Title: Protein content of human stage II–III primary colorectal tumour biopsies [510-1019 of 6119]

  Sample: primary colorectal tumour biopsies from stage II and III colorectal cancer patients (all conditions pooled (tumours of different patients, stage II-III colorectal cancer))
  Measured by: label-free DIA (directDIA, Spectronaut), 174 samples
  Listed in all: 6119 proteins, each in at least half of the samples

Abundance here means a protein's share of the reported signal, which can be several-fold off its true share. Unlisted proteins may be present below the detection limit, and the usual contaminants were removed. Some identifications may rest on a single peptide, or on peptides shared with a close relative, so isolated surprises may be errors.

Gene	Share (%)
DHODH	0.037
RPN2	0.037
APMAP	0.037
VDAC3	0.037
PAPSS2	0.037
DEK	0.037
SRP14	0.037
SEPTIN2	0.037
HNRNPA3	0.036
ITPR1	0.036
CORO1A	0.036
MYO5A	0.036
VCL	0.036
CSRP1	0.036
PGRMC2	0.036
MTCH2	0.036
CBR3	0.036
EIF4H	0.036
MRPL51	0.036
RHOA	0.036
PSMA4	0.036
PLEKHS1	0.036
G3BP1	0.036
ATP5PD	0.036
EIF4A2	0.036
AP2M1	0.035
AIMP2	0.035
EIF2S2	0.035
SERPINA3	0.035
NIBAN2	0.035
ACADVL	0.035
RPLP1	0.035
HMGCS2	0.035
HNRNPR	0.035
MTHFD1	0.035
CLU	0.035
PDCD6IP	0.035
UBE2N	0.035
GFUS	0.035
PPP1CA	0.035
TMEM109	0.035
NUDT2	0.035
SET	0.035
RPL10	0.034
ARPC5	0.034
CYB5B	0.034
U2AF2	0.034
PAICS	0.034
RPL17	0.034
UFM1	0.034
AHR	0.034
RNASE3	0.034
KPNB1	0.033
CREBBP	0.033
IGHM	0.033
PPP2R1A	0.033
HSPA4L	0.033
PHGDH	0.033
DDX5	0.033
BASP1	0.033
COPB2	0.033
RPS28	0.033
PNP	0.033
IGKV3D-11/IGKV3-11	0.033
PSMA2	0.033
ACO2	0.033
PTBP2	0.033
RNPEP	0.033
JAKMIP1	0.033
DBI	0.033
HPX	0.033
STARD10	0.033
CAPG	0.033
DDX21	0.033
HMGB3	0.033
CPNE1	0.033
NPEPPS	0.032
ZER1	0.032
THY1	0.032
EIF5	0.032
SYNCRIP	0.032
RAC1	0.032
MCM4	0.032
PAXBP1	0.032
ACADM	0.032
HP1BP3	0.032
TARS1	0.032
HNRNPA0	0.032
LMAN2	0.032
EZR	0.032
MUC13	0.032
RPA1	0.032
ADH5	0.032
CFL2	0.032
TMED9	0.032
ABRACL	0.032
SLC25A13	0.032
ELAVL1	0.032
ACO1	0.032
PREP	0.032
SF3B1	0.032
ACTA1	0.031
CUTA	0.031
FUCA1	0.031
ATP5PO	0.031
GLRX3	0.031
MYO1D	0.031
CLIP2	0.031
EFTUD2	0.031
ACSS3	0.031
MCM3	0.031
MTIF2	0.031
CYCS	0.031
DOCK7	0.031
LGALS3	0.031
PHB1	0.031
CDC42	0.031
TNS1	0.031
PTPA	0.031
STOM	0.031
FKBP2	0.031
PRPF8	0.031
COPG1	0.031
SUPT16H	0.031
LAMP1	0.031
LETM1	0.031
ALDH1A1	0.03
CAPRIN1	0.03
SEC22B	0.03
SERPINC1	0.03
TMED10	0.03
PAK4	0.03
GSDMD	0.03
EXD2	0.03
NOMO2	0.03
ANXA7	0.03
UQCRFS1	0.03
SLC4A1	0.03
KARS1	0.03
CCT8	0.03
ACAT1	0.03
CBR1	0.03
KHDRBS1	0.03
HSD17B10	0.03
ALDH7A1	0.03
PGAM1	0.029
CKAP4	0.029
LCMT1	0.029
LTA4H	0.029
USE1	0.029
CTNNB1	0.029
NSF	0.029
COX7C	0.029
RAB11B	0.029
WARS1	0.029
HEXB	0.029
EIF3A	0.029
SRI	0.029
EMG1	0.029
ERGIC1	0.029
TUBA1A	0.029
GALM	0.029
FUS	0.029
RAB34	0.029
FAM162A	0.029
PSMC3	0.029
RAB3D	0.029
CGAS	0.029
PSMA5	0.029
GLO1	0.028
CAT	0.028
ARHGAP1	0.028
UGDH	0.028
PIGR	0.028
RCN1	0.028
TRA2A	0.028
UBE2V1	0.028
TARDBP	0.028
SERPINB6	0.028
ARL1	0.028
AP2S1	0.028
RAB26	0.028
CFB	0.028
RPLP2	0.028
ATP5PB	0.028
RBM39	0.028
SRP9	0.028
HSPE1	0.028
LMNB2	0.028
RAB6A	0.028
AHCY	0.028
PSMA6	0.028
PKP3	0.028
DDB1	0.028
LCN2	0.028
DDX17	0.027
LAMC1	0.027
SERPINB5	0.027
SHMT2	0.027
RPL21	0.027
HLA-C	0.027
TRMT5	0.027
TUBB8	0.027
DENND4C	0.027
ACSL5	0.027
SRRM2	0.027
COL1A2	0.027
TNC	0.027
EPB41L2	0.027
RPL3	0.027
UPF1	0.027
POLDIP2	0.027
SLC39A10	0.027
VILL	0.027
NAP1L1	0.027
RPL34	0.027
RAB8A	0.027
SYPL1	0.027
CP	0.027
TM9SF3	0.027
HSPA4	0.027
POR	0.027
TTR	0.027
REEP5	0.027
TMX1	0.027
ABHD14B	0.027
ARMCX1	0.027
SUCLG2	0.027
RPL4	0.027
ARPC1B	0.027
EPX	0.026
CNN2	0.026
DECR2	0.026
PDE6A	0.026
PAM16	0.026
SURF4	0.026
ARHGEF28	0.026
CHGA	0.026
SBDS	0.026
POLR3F	0.026
GFPT1	0.026
CPNE3	0.026
UQCRC2	0.026
PABPN1	0.026
HSP90AB4P	0.026
PLS1	0.026
FBLN1	0.026
CXCL12	0.026
SLC25A11	0.026
HADHA	0.026
COPZ1	0.026
MYL9	0.026
MAT2A	0.026
LSM3	0.026
DCTN1	0.026
RTN4	0.026
CAPZA2	0.026
LBR	0.026
CRKL	0.026
AK1	0.026
EIF3G	0.026
PPP1CC	0.025
RPS11	0.025
DPYSL3	0.025
A2M	0.025
GLOD4	0.025
AHSA1	0.025
ABCC5	0.025
BAX	0.025
ASPSCR1	0.025
RNH1	0.025
SNRPD2	0.025
PXDN	0.025
NOP58	0.025
TRIM23	0.025
VPS35	0.025
JTB	0.025
CCT5	0.025
RAB18	0.025
EIF3B	0.025
SEPTIN9	0.025
NNT	0.025
EFHD2	0.025
GSR	0.025
ARF6	0.025
AP3B1	0.025
COLGALT1	0.025
SRSF9	0.025
EIF3F	0.025
DDOST	0.025
PDLIM1	0.025
USP7	0.025
COPB1	0.025
IDE	0.025
PDHA1	0.025
PFKL	0.025
BRAP	0.025
PSMB9	0.025
IARS2	0.025
EIF2S1	0.025
TPD52L2	0.025
TAPBPL	0.025
NUP93	0.025
HDAC2	0.024
HSD17B13	0.024
GOLGA4	0.024
PRPF19	0.024
EWSR1	0.024
STX7	0.024
PPP2CA	0.024
DKC1	0.024
ATAD3A	0.024
IQGAP2	0.024
ERO1A	0.024
PSMD3	0.024
AP1B1	0.024
ANXA11	0.024
GNAI2	0.024
GNA11	0.024
MTAP	0.024
ASAH1	0.024
KIF5B	0.024
NEGR1	0.024
CRYZ	0.024
MYO1C	0.024
ERP44	0.024
LRRC8A	0.024
MED16	0.024
TOR1AIP1	0.024
MMAB	0.024
AZU1	0.024
MIPEP	0.024
BCAP31	0.024
HLA-F	0.024
PGLS	0.024
RPL5	0.024
DECR1	0.024
CYRIB	0.024
MARCKS	0.024
H2AZ1	0.024
PYCARD	0.024
COL14A1	0.024
CDH1	0.024
LRBA	0.024
HMCN1	0.024
ECI1	0.023
RPL24	0.023
ETFA	0.023
NDUFA13	0.023
NSUN2	0.023
ERAP1	0.023
HSPG2	0.023
MMP9	0.023
NARS1	0.023
QARS1	0.023
NDUFA4	0.023
ARPC5L	0.023
PRKCSH	0.023
SNRPA1	0.023
CACYBP	0.023
EMILIN1	0.023
RPS17	0.023
DPYSL2	0.023
MCM5	0.023
FLII	0.023
UQCRC1	0.023
CNN1	0.023
OSTC	0.023
MT-CO2	0.023
VPS4B	0.023
LUC7L2	0.023
ECH1	0.023
LMAN1	0.023
HIBADH	0.023
JUP	0.023
APEH	0.023
PIGO	0.023
ACP1	0.023
GPD2	0.023
RCN3	0.023
ABCF1	0.023
CAD	0.023
SF3A3	0.023
LRRC47	0.023
ASPH	0.023
NUCB1	0.023
DDX39A	0.023
MAPRE1	0.023
HNRNPF	0.023
PSMC2	0.023
SLC1A5	0.023
MRPL12	0.023
DLAT	0.023
SEC23A	0.023
CBX3	0.023
ATP5ME	0.022
BZW2	0.022
USO1	0.022
DDX18	0.022
OTUB1	0.022
DMBT1	0.022
UMPS	0.022
CPSF6	0.022
PDLIM7	0.022
RHOC	0.022
DDAH1	0.022
PSMD9	0.022
CNPY4	0.022
FARSA	0.022
ATP5F1D	0.022
ACTN2	0.022
FAM3D	0.022
RPS20	0.022
LSM8	0.022
RPL37A	0.022
MNDA	0.022
SF3B2	0.022
GMDS	0.022
MPO	0.022
SEC11A	0.022
XPO1	0.022
FBN1	0.022
CDKAL1	0.022
DPM1	0.022
TXNDC17	0.022
NAT10	0.022
SRRT	0.022
PEPD	0.022
EPHB4	0.022
SMU1	0.022
SSBP1	0.022
CPT1A	0.022
RPL39/RPL39P5	0.022
HPRT1	0.022
PSMC5	0.022
TMPO	0.022
UBE2M	0.022
AARS1	0.021
TUBB4A	0.021
DIABLO	0.021
TUBA8	0.021
MUC2	0.021
PSMB2	0.021
NID1	0.021
ITGB4	0.021
PCNT	0.021
THEM6	0.021
NRAS	0.021
CEPT1	0.021
SAMHD1	0.021
RAP1A	0.021
TBCA	0.021
AP2B1	0.021
PSMC1	0.021
FDPS	0.021
TIMM44	0.021
TOMM40	0.021
PSMD11	0.021
FKBP4	0.021
C10orf67	0.021
G6PD	0.021
SYNM	0.021
VAPB	0.021
EMC1	0.021
ABHD12	0.021
CSE1L	0.021
CTNND1	0.021
UBA2	0.021
SLC3A2	0.021
GCC2	0.021
DDX46	0.021
SLIRP	0.021
NOLC1	0.021
CAPN2	0.021
NDUFS8	0.021
LONP1	0.021
ACOT13	0.021
KIF13B	0.021
RPS24	0.021
NOP2	0.021
ALDH18A1	0.021
VARS1	0.021
EHD4	0.021
CDK11B	0.021
DDB2	0.021
ITGB1	0.021
BLVRA	0.021
PGRMC1	0.021
SRC	0.021
PEBP1	0.021
ADD1	0.021
CORO1B	0.021
DSP	0.021
PLS3	0.021
SKP1	0.021
MRPS25	0.021
IMMT	0.021
GET3	0.02
HDLBP	0.02
NCSTN	0.02
CHMP4B	0.02
PSMD8	0.02
NUMA1	0.02
IGHV3OR16-9	0.02
PABPC4	0.02
NAA15	0.02
MGST1	0.02
RBM14	0.02
S100A6	0.02
NUTF2	0.02